## Proteome of adult wild-type mouse heart (1 to 390 of 5855)

Whole hearts were taken from untreated adult wild-type C57BL/6J mice, which served as the healthy reference in a gene therapy study of Alpk3-deficient cardiomyopathy. Proteins were measured by label-free data-independent mass spectrometry.

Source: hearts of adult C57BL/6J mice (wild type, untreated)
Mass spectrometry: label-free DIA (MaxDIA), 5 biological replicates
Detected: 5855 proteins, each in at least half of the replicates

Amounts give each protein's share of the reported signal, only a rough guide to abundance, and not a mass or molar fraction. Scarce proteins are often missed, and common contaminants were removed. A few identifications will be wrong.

gene	protein name	amount (%)	seen in
Mb	Myoglobin	3.2	5/5
Hbb-bs	Beta-globin	3.1	5/5
Myl3	Myosin light chain 3	2.8	5/5
Hba	Hemoglobin subunit alpha	2.3	5/5
Myl2	Myosin regulatory light chain 2, ventricular/cardiac muscle isoform	2.1	5/5
Slc25a4	ADP/ATP translocase 1	1.8	5/5
Atp5f1b	ATP synthase F(1) complex catalytic subunit beta, mitochondrial	1.6	5/5
Alb	Albumin	1.5	5/5
Aco2	Aconitate hydratase, mitochondrial	1.5	5/5
Atp5f1a	ATP synthase F(1) complex subunit alpha, mitochondrial	1.5	5/5
Tpm1	Tropomyosin 1, alpha	1.4	5/5
Fabp3	Fatty acid-binding protein, heart	1.1	5/5
Idh2	Isocitrate dehydrogenase [NADP], mitochondrial	0.88	5/5
Tnni3	Troponin I, cardiac muscle	0.88	5/5
Gapdh	Glyceraldehyde-3-phosphate dehydrogenase	0.88	5/5
Mdh2	Malate dehydrogenase, mitochondrial	0.85	5/5
Mdh1	Malate dehydrogenase, cytoplasmic	0.84	5/5
Tnnt2	Troponin T, cardiac muscle	0.82	5/5
Ckmt2	Creatine kinase S-type, mitochondrial	0.82	5/5
Mtco2	Cytochrome c oxidase subunit 2	0.78	5/5
Ckm	Creatine kinase M-type	0.77	5/5
Cox4i1	Cytochrome c oxidase subunit 4 isoform 1, mitochondrial	0.72	5/5
Etfa	Electron transfer flavoprotein subunit alpha, mitochondrial	0.67	5/5
Acaa2	3-ketoacyl-CoA thiolase, mitochondrial	0.65	5/5
Cycs	Cytochrome c, somatic	0.65	5/5
Cs	Citrate synthase, mitochondrial	0.57	5/5
Acta2/Actg2	Actin, aortic smooth muscle	0.56	5/5
Atp5pd	ATP synthase peripheral stalk subunit d, mitochondrial	0.55	5/5
Cox7a1	Cytochrome c oxidase subunit 7A1, mitochondrial	0.54	5/5
Ndufa4	Cytochrome c oxidase subunit NDUFA4	0.53	5/5
H2bc12/H2bc4/H2bc9/…	Histone H2B type 1-K	0.52	5/5
Etfb	Electron transfer flavoprotein subunit beta	0.52	5/5
Mybpc3	Myosin-binding protein C, cardiac-type	0.49	5/5
Hadha	Trifunctional enzyme subunit alpha, mitochondrial	0.49	5/5
Atp2a2	Sarcoplasmic/endoplasmic reticulum calcium ATPase 2	0.48	5/5
Actn2	Alpha-actinin-2	0.48	5/5
Slc25a3	Solute carrier family 25 member 3	0.48	5/5
Aldoa	Fructose-bisphosphate aldolase A	0.47	5/5
Atp5po	ATP synthase peripheral stalk subunit OSCP, mitochondrial	0.47	5/5
Got2	Aspartate aminotransferase, mitochondrial	0.47	5/5
Uqcrb	Cytochrome b-c1 complex subunit 7	0.46	5/5
Uqcrc2	Cytochrome b-c1 complex subunit 2, mitochondrial	0.46	5/5
Acadl	Long-chain specific acyl-CoA dehydrogenase, mitochondrial	0.46	5/5
Cox5a	Cytochrome c oxidase subunit 5A, mitochondrial	0.44	5/5
Cryab	Alpha-crystallin B chain	0.43	5/5
Eno3	Beta-enolase	0.43	5/5
Uqcr10	Cytochrome b-c1 complex subunit 9	0.43	5/5
Uqcrc1	Cytochrome b-c1 complex subunit 1, mitochondrial	0.41	5/5
Sod2	Superoxide dismutase [Mn], mitochondrial	0.4	5/5
Hadhb	Trifunctional enzyme subunit beta, mitochondrial	0.38	5/5
Myh13	Myosin, heavy polypeptide 13, skeletal muscle	0.37	5/5
H4c1	Histone H4	0.36	5/5
Ldhb	L-lactate dehydrogenase B chain	0.36	5/5
Cox6c	Cytochrome c oxidase subunit 6C	0.36	5/5
Atp5f1d	ATP synthase F(1) complex subunit delta, mitochondrial	0.35	5/5
Cyc1	Cytochrome c1, heme protein, mitochondrial	0.35	5/5
Tpm3	Tropomyosin 3, gamma	0.35	5/5
Atp5f1c	ATP synthase F(1) complex subunit gamma, mitochondrial	0.34	5/5
Idh3a	Isocitrate dehydrogenase [NAD] subunit alpha, mitochondrial	0.34	5/5
Actg1/Actb	Actin, cytoplasmic 2	0.31	5/5
Tpi1	Triosephosphate isomerase	0.31	5/5
Atp5me	ATP synthase F(0) complex subunit e, mitochondrial	0.31	5/5
Cox5b	Cytochrome c oxidase subunit 5B, mitochondrial	0.31	5/5
Gatd3	Glutamine amidotransferase-like class 1 domain-containing protein 3, mitochondrial	0.3	5/5
H2ac20/Hist2h2aa1	Histone H2A type 2-C	0.3	5/5
Gpcpd1	Glycerophosphocholine phosphodiesterase GPCPD1	0.3	5/5
Fh	Fumarate hydratase, mitochondrial	0.3	5/5
Acadm	Medium-chain specific acyl-CoA dehydrogenase, mitochondrial	0.3	5/5
Vdac1	Non-selective voltage-gated ion channel VDAC1	0.3	5/5
Des	Desmin	0.29	5/5
Got1	Aspartate aminotransferase, cytoplasmic	0.28	5/5
Casq2	Calsequestrin-2	0.27	5/5
Csrp3	Cysteine and glycine-rich protein 3	0.27	5/5
Tbrg4	FAST kinase domain-containing protein 4	0.27	5/5
Tnnc1	Troponin C, slow skeletal and cardiac muscles	0.27	5/5
Atp5mf	ATP synthase F(0) complex subunit f, mitochondrial	0.26	5/5
Pdhb	Pyruvate dehydrogenase E1 component subunit beta, mitochondrial	0.25	5/5
Pdha1	Pyruvate dehydrogenase E1 component subunit alpha, somatic form, mitochondrial	0.25	5/5
Eci1	Enoyl-CoA delta isomerase 1, mitochondrial	0.25	5/5
Atp5pb	ATP synthase peripheral stalk subunit b, mitochondrial	0.25	5/5
Sdha	Succinate dehydrogenase [ubiquinone] flavoprotein subunit, mitochondrial	0.25	5/5
Ldb3	LIM domain-binding protein 3	0.24	5/5
Pkm	Pyruvate kinase PKM	0.23	5/5
Ak1	Adenylate kinase isoenzyme 1	0.23	5/5
Fabp4	Fatty acid-binding protein, adipocyte	0.23	5/5
Acat1	Acetyl-CoA acetyltransferase, mitochondrial	0.23	5/5
Eef1a2	Elongation factor 1-alpha 2	0.23	5/5
Srl	Sarcalumenin	0.23	5/5
Ndufs1	NADH-ubiquinone oxidoreductase 75 kDa subunit, mitochondrial	0.23	5/5
Dld	Dihydrolipoyl dehydrogenase, mitochondrial	0.23	5/5
Acadvl	Very long-chain specific acyl-CoA dehydrogenase, mitochondrial	0.22	5/5
Pdp1	[Pyruvate dehydrogenase [acetyl-transferring]]-phosphatase 1, mitochondrial	0.22	5/5
Pgk1	Phosphoglycerate kinase 1	0.22	5/5
Ndufs4	NADH dehydrogenase [ubiquinone] iron-sulfur protein 4, mitochondrial	0.22	5/5
Dvl3	Segment polarity protein dishevelled homolog DVL-3	0.22	5/5
Ndufv2	NADH dehydrogenase [ubiquinone] flavoprotein 2, mitochondrial	0.22	5/5
Nme2	Nucleoside diphosphate kinase B	0.22	5/5
Sdhb	Succinate dehydrogenase [ubiquinone] iron-sulfur subunit, mitochondrial	0.22	5/5
Uqcrfs1	Cytochrome b-c1 complex subunit Rieske, mitochondrial	0.21	5/5
Tpm2	Tropomyosin beta chain	0.21	5/5
Sucla2	Succinate--CoA ligase [ADP-forming] subunit beta, mitochondrial	0.21	5/5
Ndufb4	NADH dehydrogenase [ubiquinone] 1 beta subcomplex subunit 4	0.21	5/5
Hspd1	60 kDa heat shock protein, mitochondrial	0.21	5/5
Selenbp1	Methanethiol oxidase	0.2	5/5
Pgam2	Phosphoglycerate mutase 2	0.2	5/5
Decr1	2,4-dienoyl-CoA reductase [(3E)-enoyl-CoA-producing], mitochondrial	0.2	5/5
Myom2	Myomesin 2	0.19	5/5
Ogdh	2-oxoglutarate dehydrogenase complex component E1	0.19	5/5
Hadh	Hydroxyacyl-coenzyme A dehydrogenase, mitochondrial	0.19	5/5
Uqcrq	Cytochrome b-c1 complex subunit 8	0.19	5/5
Ndufs3	NADH dehydrogenase [ubiquinone] iron-sulfur protein 3, mitochondrial	0.19	5/5
Ndufa10	NADH dehydrogenase [ubiquinone] 1 alpha subcomplex subunit 10, mitochondrial	0.19	5/5
Pygm	Glycogen phosphorylase, muscle form	0.18	5/5
Myl6	Myosin light polypeptide 6	0.18	5/5
Idh3b	Isocitrate dehydrogenase	0.18	5/5
Atp13a1	Endoplasmic reticulum transmembrane helix translocase	0.18	5/5
Cox6b1	Cytochrome c oxidase subunit 6B1	0.18	5/5
Dlst	Dihydrolipoyllysine-residue succinyltransferase component of 2-oxoglutarate dehydrogenase complex, mitochondrial	0.17	5/5
H3c2/H3c1/H3-3a/…	Histone H3.2	0.17	5/5
Prdx5	Peroxiredoxin-5, mitochondrial	0.17	5/5
Gcn1	Stalled ribosome sensor GCN1	0.17	5/5
Nipsnap2	Protein NipSnap homolog 2	0.16	5/5
Hspe1	10 kDa heat shock protein, mitochondrial	0.16	5/5
Ndufb10	NADH dehydrogenase [ubiquinone] 1 beta subcomplex subunit 10	0.16	5/5
Atp5mk	ATP synthase F(0) complex subunit k, mitochondrial	0.16	5/5
Ndufa9	NADH dehydrogenase [ubiquinone] 1 alpha subcomplex subunit 9, mitochondrial	0.15	5/5
Gstm2	Glutathione S-transferase Mu 2	0.15	5/5
Oxct1	Succinyl-CoA:3-ketoacid coenzyme A transferase 1, mitochondrial	0.15	5/5
Suclg1	Succinate--CoA ligase [ADP/GDP-forming] subunit alpha, mitochondrial	0.15	5/5
Cpt1b	Carnitine O-palmitoyltransferase 1, muscle isoform	0.15	5/5
Acot13	Acyl-coenzyme A thioesterase 13	0.15	5/5
Mmut	Methylmalonyl-CoA mutase, mitochondrial	0.15	5/5
Hspa8	Heat shock cognate 71 kDa protein	0.15	5/5
Apoa1	Apolipoprotein A-I	0.15	5/5
Coq9	Ubiquinone biosynthesis protein COQ9, mitochondrial	0.14	5/5
Ndufv1	NADH dehydrogenase [ubiquinone] flavoprotein 1, mitochondrial	0.14	5/5
Serpina1d	Alpha-1-antitrypsin 1-4	0.14	5/5
Slc25a11	Mitochondrial 2-oxoglutarate/malate carrier protein	0.14	5/5
Prdx3	Thioredoxin-dependent peroxide reductase, mitochondrial	0.14	5/5
Ndufa6	NADH dehydrogenase [ubiquinone] 1 alpha subcomplex subunit 6	0.14	5/5
Dlat	Dihydrolipoyllysine-residue acetyltransferase component of pyruvate dehydrogenase complex, mitochondrial	0.14	5/5
Ndufs2	NADH dehydrogenase [ubiquinone] iron-sulfur protein 2, mitochondrial	0.14	5/5
Capza2	F-actin-capping protein subunit alpha-2	0.14	5/5
Abcc9	ATP-binding cassette sub-family C member 9	0.14	5/5
Ndufa2	NADH dehydrogenase [ubiquinone] 1 alpha subcomplex subunit 2	0.13	5/5
Rars2	Probable arginine--tRNA ligase, mitochondrial	0.13	5/5
Ndufa13	NADH dehydrogenase [ubiquinone] 1 alpha subcomplex subunit 13	0.13	5/5
Echs1	Enoyl-CoA hydratase, mitochondrial	0.13	5/5
C2cd2l	Phospholipid transfer protein C2CD2L	0.13	5/5
Rps27a/Uba52/Ubb/…	Ubiquitin-ribosomal protein eS31 fusion protein	0.13	5/5
Ndufa5	NADH dehydrogenase [ubiquinone] 1 alpha subcomplex subunit 5	0.13	5/5
Ldha	L-lactate dehydrogenase A chain	0.13	5/5
Myoz2	Myozenin-2	0.13	5/5
Raph1	Ras association (RalGDS/AF-6) and pleckstrin homology domains 1	0.13	5/5
Zw10	Centromere/kinetochore protein zw10 homolog	0.13	5/5
Vdac2	Non-selective voltage-gated ion channel VDAC2	0.13	5/5
Etfdh	Electron transfer flavoprotein-ubiquinone oxidoreductase, mitochondrial	0.12	5/5
Ndufs8	NADH dehydrogenase [ubiquinone] iron-sulfur protein 8, mitochondrial	0.12	5/5
Cox7c	Cytochrome c oxidase subunit 7C, mitochondrial	0.12	5/5
Ap2a1	AP-2 complex subunit alpha-1	0.12	5/5
Pdlim5	ENH isoform 1e	0.12	5/5
Atp5mj	ATP synthase F(0) complex subunit j, mitochondrial	0.12	5/5
Sod1	Superoxide dismutase [Cu-Zn]	0.12	5/5
Idh3g	Isocitrate dehydrogenase [NAD] subunit gamma 1, mitochondrial	0.12	5/5
Ech1	Delta(3,5)-Delta(2,4)-dienoyl-CoA isomerase, mitochondrial	0.12	5/5
Hspa9	Stress-70 protein, mitochondrial	0.12	5/5
Pebp1	Phosphatidylethanolamine-binding protein 1	0.12	5/5
Aars2	Alanine--tRNA ligase, mitochondrial	0.12	5/5
Slc25a5	ADP/ATP translocase 2	0.11	5/5
Tufm	Elongation factor Tu, mitochondrial	0.11	5/5
Mtatp8	ATP synthase F(0) complex subunit 8	0.11	5/5
Ndufb11	NADH dehydrogenase [ubiquinone] 1 beta subcomplex subunit 11, mitochondrial	0.11	5/5
Ndufb5	NADH dehydrogenase [ubiquinone] 1 beta subcomplex subunit 5, mitochondrial	0.11	5/5
Gpi	Glucose-6-phosphate isomerase	0.11	5/5
Ndufc2	NADH dehydrogenase [ubiquinone] 1 subunit C2	0.11	5/5
Psmd4	26S proteasome non-ATPase regulatory subunit 4	0.1	5/5
Ndufa4l2	NADH dehydrogenase [ubiquinone] 1 alpha subcomplex subunit 4-like 2	0.1	5/5
Mri1	Methylthioribose-1-phosphate isomerase	0.1	5/5
Ide	Insulin-degrading enzyme	0.1	5/5
Ndufa12	NADH dehydrogenase [ubiquinone] 1 alpha subcomplex subunit 12	0.1	5/5
Immt	MICOS complex subunit Mic60	0.1	5/5
Sepsecs	O-phosphoseryl-tRNA(Sec) selenium transferase	0.099	5/5
Lars2	Probable leucine--tRNA ligase, mitochondrial	0.098	5/5
Ndufab1	Acyl carrier protein, mitochondrial	0.098	5/5
Cog8	Conserved oligomeric Golgi complex subunit 8	0.097	5/5
Fmr1	Fragile X messenger ribonucleoprotein 1	0.096	5/5
Chchd3	MICOS complex subunit Mic19	0.096	5/5
Tf	Serotransferrin	0.096	5/5
Ndufs6	NADH dehydrogenase [ubiquinone] iron-sulfur protein 6, mitochondrial	0.095	5/5
Acsl1	Long-chain-fatty-acid--CoA ligase 1	0.093	5/5
Tubb4b	Tubulin beta-4B chain	0.093	5/5
Ndufb8	NADH dehydrogenase [ubiquinone] 1 beta subcomplex subunit 8, mitochondrial	0.092	5/5
Myh4	Myosin-4	0.092	5/5
Vdac3	Non-selective voltage-gated ion channel VDAC3	0.091	5/5
Pdgfrb	Platelet-derived growth factor receptor beta	0.09	5/5
Tuba1b	Tubulin alpha-1B chain	0.086	5/5
Iars1	Isoleucine--tRNA ligase, cytoplasmic	0.085	5/5
Ndrg2	Protein NDRG2	0.085	5/5
Prdx2	Peroxiredoxin-2	0.085	5/5
Hspb6	Heat shock protein beta-6	0.084	5/5
Cd36	Platelet glycoprotein 4	0.084	5/5
Ndufb3	NADH dehydrogenase [ubiquinone] 1 beta subcomplex subunit 3	0.082	5/5
Ndufa7	NADH dehydrogenase [ubiquinone] 1 alpha subcomplex subunit 7	0.082	5/5
C1qbp	Complement component 1 Q subcomponent-binding protein, mitochondrial	0.082	5/5
Igtp	Immunity-related GTPase family M protein 3	0.08	5/5
Serpina3k	Serine (or cysteine) peptidase inhibitor, clade A, member 3K	0.08	5/5
Hspb1	Heat shock protein beta-1	0.08	5/5
Dnmt1	DNA (cytosine-5)-methyltransferase 1	0.079	5/5
Akr1b1	Aldo-keto reductase family 1 member B1	0.078	5/5
Ndufb6	NADH dehydrogenase [ubiquinone] 1 beta subcomplex subunit 6	0.077	5/5
Ywhae	14-3-3 protein epsilon	0.076	5/5
Ass1	Argininosuccinate synthase	0.076	5/5
Huwe1	E3 ubiquitin-protein ligase HUWE1	0.076	5/5
Dbi	Acyl-CoA-binding protein	0.075	5/5
Hsp90ab1	Heat shock protein HSP 90-beta	0.075	5/5
Acot9/Acot10	Acyl-coenzyme A thioesterase 9, mitochondrial	0.075	5/5
Myh14	Myosin-14	0.075	5/5
Ivd	Isovaleryl-CoA dehydrogenase, mitochondrial	0.073	5/5
Atp5mg	ATP synthase F(0) complex subunit g, mitochondrial	0.072	5/5
Vim	Vimentin	0.072	5/5
Ndufs7	NADH dehydrogenase [ubiquinone] iron-sulfur protein 7, mitochondrial	0.071	5/5
Acads	Short-chain specific acyl-CoA dehydrogenase, mitochondrial	0.07	5/5
Sdhc	Succinate dehydrogenase cytochrome b560 subunit, mitochondrial	0.07	5/5
Ndufa8	NADH dehydrogenase [ubiquinone] 1 alpha subcomplex subunit 8	0.069	5/5
Cdc42bpb	Serine/threonine-protein kinase MRCK beta	0.068	5/5
Prdx1	Peroxiredoxin-1	0.068	5/5
Atp1a1	Sodium/potassium-transporting ATPase subunit alpha-1	0.067	5/5
Cisd1	CDGSH iron-sulfur domain-containing protein 1	0.067	5/5
Acot2	Acyl-coenzyme A thioesterase 2, mitochondrial	0.067	5/5
Acss1	Acetyl-coenzyme A synthetase 2-like, mitochondrial	0.067	5/5
Hint2	Adenosine 5'-monophosphoramidase HINT2	0.065	5/5
Ndufb2	NADH dehydrogenase [ubiquinone] 1 beta subcomplex subunit 2, mitochondrial	0.065	5/5
Hsp90b1	Endoplasmin	0.064	5/5
Atp5f1e	ATP synthase F(1) complex subunit epsilon, mitochondrial	0.064	5/5
Ap1m1	AP-1 complex subunit mu-1	0.063	5/5
Ndufb1	NADH dehydrogenase [ubiquinone] 1 beta subcomplex subunit 1	0.063	5/5
Crat	Carnitine O-acetyltransferase	0.062	5/5
Eno1	Alpha-enolase	0.061	5/5
Pfkm	ATP-dependent 6-phosphofructokinase, muscle type	0.061	5/5
Smyd1	Histone-lysine N-methyltransferase Smyd1	0.061	5/5
Cpt2	Carnitine O-palmitoyltransferase 2, mitochondrial	0.06	5/5
Aldh6a1	Methylmalonate-semialdehyde/malonate-semialdehyde dehydrogenase [acylating], mitochondrial	0.06	5/5
Reep5	Receptor expression-enhancing protein 5	0.06	5/5
Serpina1c	Alpha-1-antitrypsin 1-3	0.06	5/5
Trim72	Tripartite motif-containing protein 72	0.06	5/5
Prdx6	Peroxiredoxin-6	0.06	5/5
Atp1b1	Sodium/potassium-transporting ATPase subunit beta-1	0.059	5/5
Pias2	E3 SUMO-protein ligase PIAS2	0.059	5/5
Ppia	Peptidyl-prolyl cis-trans isomerase A	0.059	5/5
Gstm1	Glutathione S-transferase Mu 1	0.058	5/5
Mpc2	Mitochondrial pyruvate carrier 2	0.057	5/5
Aars1	Alanine--tRNA ligase, cytoplasmic	0.057	5/5
Slc25a12	Electrogenic aspartate/glutamate antiporter SLC25A12, mitochondrial	0.057	5/5
Cilk1/Mak	Serine/threonine-protein kinase ICK	0.057	5/5
Macrod1	ADP-ribose glycohydrolase MACROD1	0.055	5/5
Fth1	Ferritin heavy chain	0.054	5/5
Fga	Fibrinogen alpha chain	0.054	5/5
Ppl	Periplakin	0.054	5/5
Pgm1	Phosphoglucomutase-1	0.054	5/5
Ttr	Transthyretin	0.053	5/5
Strn	Striatin	0.052	5/5
Spag7	Sperm-associated antigen 7	0.052	5/5
Serpine2	Glia-derived nexin	0.052	5/5
Pln	Phospholamban	0.051	5/5
Phb1	Prohibitin 1	0.051	5/5
Golga2	Golgin subfamily A member 2	0.051	5/5
Uqcrh	Cytochrome b-c1 complex subunit 6, mitochondrial	0.05	5/5
Tuba4a	Tubulin alpha-4A chain	0.05	5/5
Pbdc1	Protein PBDC1	0.049	5/5
Cav1	Caveolin-1	0.049	5/5
Pygb	Glycogen phosphorylase, brain form	0.049	5/5
Fhl2	Four and a half LIM domains protein 2	0.049	5/5
Rrp12	RRP12-like protein	0.048	5/5
Sdhd	Succinate dehydrogenase [ubiquinone] cytochrome b small subunit, mitochondrial	0.048	5/5
Crip2	Cysteine-rich protein 2	0.048	5/5
Ubqln4	Ubiquilin-4	0.048	5/5
Ca2	Carbonic anhydrase 2	0.047	5/5
Plxnb2	Plexin-B2	0.047	5/5
Micu1	Calcium uptake protein 1, mitochondrial	0.047	5/5
Hspa5	Endoplasmic reticulum chaperone BiP	0.046	5/5
Anxa6	Annexin	0.046	5/5
H1-2	Histone H1.2	0.046	5/5
Phb2	Prohibitin-2	0.046	5/5
Lpl	Lipoprotein lipase	0.046	5/5
Cox7b	Cytochrome c oxidase subunit 7B, mitochondrial	0.045	5/5
Aldh2	Aldehyde dehydrogenase, mitochondrial	0.045	5/5
Gstp1/Gstp2	Glutathione S-transferase P 1	0.045	5/5
Foxred1	FAD-dependent oxidoreductase domain-containing protein 1	0.045	5/5
Mpc1	Mitochondrial pyruvate carrier 1	0.045	5/5
Cttn	Src substrate cortactin	0.045	5/5
S100a1	Protein S100-A1	0.044	5/5
Ndufs5	NADH dehydrogenase [ubiquinone] iron-sulfur protein 5	0.044	5/5
Arhgef11	Rho guanine nucleotide exchange factor 11	0.043	5/5
Bsg	Basigin	0.043	5/5
Hibch	3-hydroxyisobutyryl-CoA hydrolase, mitochondrial	0.042	5/5
Fgg	Fibrinogen gamma chain	0.042	5/5
Fgb	Fibrinogen beta chain	0.042	5/5
Eif5a/Eif5a2	Eukaryotic translation initiation factor 5A-1	0.041	5/5
Mtnd5	NADH-ubiquinone oxidoreductase chain 5	0.041	5/5
Acsl6	Long-chain-fatty-acid--CoA ligase 6	0.041	5/5
Ndufa11	NADH dehydrogenase [ubiquinone] 1 alpha subcomplex subunit 11	0.041	5/5
Ywhag	14-3-3 protein gamma	0.04	5/5
Vcl	Vinculin	0.04	5/5
Ahsg	Alpha-2-HS-glycoprotein	0.04	5/5
Pfn1	Profilin-1	0.04	5/5
Eef2	Elongation factor 2	0.04	5/5
Gpr107	Protein GPR107	0.04	5/5
Ndufa1	NADH dehydrogenase [ubiquinone] 1 alpha subcomplex subunit 1	0.039	5/5
Coq8a	Atypical kinase COQ8A, mitochondrial	0.039	5/5
Kgd4	Alpha-ketoglutarate dehydrogenase component 4	0.039	5/5
Col1a1	Collagen alpha-1(I) chain	0.038	5/5
Tpt1	Translationally-controlled tumor protein	0.038	5/5
Txlng	Gamma-taxilin	0.038	5/5
Serpina1b	Alpha-1-antitrypsin 1-2	0.038	5/5
Col6a1	Collagen alpha-1(VI) chain	0.037	5/5
Enpep	Glutamyl aminopeptidase	0.037	5/5
Vps13c	Intermembrane lipid transfer protein VPS13C	0.036	5/5
Hnrnpll	Heterogeneous nuclear ribonucleoprotein L-like	0.035	5/5
Hsd17b10	3-hydroxyacyl-CoA dehydrogenase type-2	0.035	5/5
Itih2	Inter-alpha-trypsin inhibitor heavy chain H2	0.035	5/5
Atp5mc2	ATP synthase F(0) complex subunit C2, mitochondrial	0.034	5/5
Utrn	Utrophin	0.034	5/5
Dhrs4	Dehydrogenase/reductase SDR family member 4	0.034	5/5
Hnrnpa2b1	Heterogeneous nuclear ribonucleoproteins A2/B1	0.034	5/5
Hint1	Adenosine 5'-monophosphoramidase HINT1	0.034	5/5
Glo1	Lactoylglutathione lyase	0.034	5/5
Akap12	A-kinase anchor protein 12	0.033	5/5
Anxa5	Annexin A5	0.033	5/5
Eea1	Early endosome antigen 1	0.033	5/5
Pdhx	Pyruvate dehydrogenase protein X component, mitochondrial	0.032	5/5
Slc25a13	Electrogenic aspartate/glutamate antiporter SLC25A13, mitochondrial	0.032	5/5
Bdh1	D-beta-hydroxybutyrate dehydrogenase, mitochondrial	0.032	5/5
Fam162a	Protein FAM162A	0.032	5/5
Nebl	Nebulette	0.032	5/5
Dnaja1	DnaJ homolog subfamily A member 1	0.032	5/5
Ctsd	Cathepsin D	0.032	5/5
E9QMW4	Uncharacterized protein C16orf96 homolog	0.032	4/5
Park7	Parkinson disease protein 7 homolog	0.031	5/5
Hs1bp3	HCLS1-binding protein 3	0.031	5/5
Cavin1	Caveolae-associated protein 1	0.031	5/5
Sec31b	Protein transport protein Sec31B	0.031	5/5
Mtx2	Metaxin-2	0.031	5/5
Osbpl3	Oxysterol-binding protein-related protein 3	0.031	5/5
Aldh4a1	Delta-1-pyrroline-5-carboxylate dehydrogenase, mitochondrial	0.031	5/5
Myh7	Myosin-7	0.031	5/5
Apoo	MICOS complex subunit Mic26	0.031	5/5
Acad11	Acyl-CoA dehydrogenase family member 11	0.031	5/5
Arhgap31	Rho GTPase-activating protein 31	0.03	5/5
Cox7a2	Cytochrome c oxidase subunit 7A2, mitochondrial	0.03	5/5
Trap1	Heat shock protein 75 kDa, mitochondrial	0.03	5/5
Smc1a	Structural maintenance of chromosomes protein 1A	0.03	5/5
Qars1	Glutamine--tRNA ligase	0.029	5/5
Cfl1	Cofilin-1	0.029	5/5
Hrc	Histidine rich calcium binding protein	0.029	5/5
Auh	Methylglutaconyl-CoA hydratase, mitochondrial	0.029	5/5
Hpx	Hemopexin	0.029	5/5
Acad12	Acyl-Coenzyme A dehydrogenase family, member 12	0.029	5/5
Uqcr11	Cytochrome b-c1 complex subunit 10	0.029	5/5
Ndufb9	NADH dehydrogenase [ubiquinone] 1 beta subcomplex subunit 9	0.029	5/5
Sorbs2	Sorbin and SH3 domain-containing protein 2	0.029	5/5
Apool	MICOS complex subunit Mic27	0.029	5/5
Ogn	Mimecan	0.028	5/5
Mtfp1	Mitochondrial fission process protein 1	0.028	5/5
Dcakd	Dephospho-CoA kinase domain-containing protein	0.028	5/5
Rplp2	Large ribosomal subunit protein P2	0.028	5/5
Anxa3	Annexin A3	0.028	5/5
Vcp	Transitional endoplasmic reticulum ATPase	0.028	5/5
Ppif	Peptidyl-prolyl cis-trans isomerase F, mitochondrial	0.028	5/5
Add2	Beta-adducin	0.028	5/5
Syne2	Nesprin-2	0.028	5/5
Gpd2	Glycerol-3-phosphate dehydrogenase, mitochondrial	0.027	5/5
Lgals1	Galectin-1	0.027	5/5
Txn	Thioredoxin	0.027	5/5
Dars2	Aspartate--tRNA ligase, mitochondrial	0.027	5/5
Lamc1	Laminin subunit gamma-1	0.027	5/5
Vwa8	von Willebrand factor A domain-containing protein 8	0.026	5/5
Ndufa3	NADH dehydrogenase [ubiquinone] 1 alpha subcomplex subunit 3	0.026	5/5
Ephx2	Bifunctional epoxide hydrolase 2	0.026	5/5
Tubb2a	Tubulin beta-2A chain	0.026	5/5
Eppk1	Epiplakin	0.026	5/5
Eng	Endoglin	0.025	5/5
Gsta4	Glutathione S-transferase A4	0.025	5/5
Gstk1	Glutathione S-transferase kappa 1	0.025	5/5
Samm50	Sorting and assembly machinery component 50 homolog	0.025	5/5
Tmod1	Tropomodulin-1	0.024	5/5
Ighg2b	Immunoglobulin heavy constant gamma 2B	0.024	5/5
Map7	Ensconsin	0.024	5/5
Tgm2	Protein-glutamine gamma-glutamyltransferase 2	0.024	5/5
U2surp	U2 snRNP-associated SURP motif-containing protein	0.024	5/5
Ywhaz	14-3-3 protein zeta/delta	0.024	5/5

The most abundant proteins are sarcomeric components (actin, myosin light chains, troponins, tropomyosin), myoglobin and the mitochondrial machinery of oxidative phosphorylation and fatty acid oxidation, as expected for a heart that relies mainly on fatty acid oxidation. Haemoglobin and albumin rank highly because the tissue contains blood.